Title: UBTF, Upstream binding transcription factor, Gallus gallus

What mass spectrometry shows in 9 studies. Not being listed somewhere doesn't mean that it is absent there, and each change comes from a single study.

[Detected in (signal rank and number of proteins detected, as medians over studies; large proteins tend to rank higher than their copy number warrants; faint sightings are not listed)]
bursa of Fabricius (Gallus gallus with Reticuloendotheliosis virus) — no. 410 of 5600 (1 study)
DT40 cells — no. 1100 of 5100 (2 studies, 980 to 1300)
midbrain — no. 1600 of 5800 (1 study)
chondrogenic micromass culture — no. 1800 of 5900 (1 study)
brain — no. 2400 of 6300 (1 study)
liver — no. 3100 of 5300 (1 study)

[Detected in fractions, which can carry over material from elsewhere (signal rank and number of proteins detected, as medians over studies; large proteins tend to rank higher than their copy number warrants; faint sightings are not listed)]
cultured cells, chromosome scaffold — no. 20 of 99 (1 study)
DT40 cells, chromatin — no. 580 of 4200 (1 study)

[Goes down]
day 15 vs day 1 of chondrogenic culture [chondrogenic micromass cultures from chicken embryonic limb bud chondroprogenitor cells]: 2x (n=3)

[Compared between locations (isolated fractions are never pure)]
migrasomes (collagen) vs cell body [Gallus gallus embryo cells]: 2.2x lower (n=3)
migrasomes (trypsin) vs cell body [Gallus gallus embryo cells]: 2.2x lower (n=2)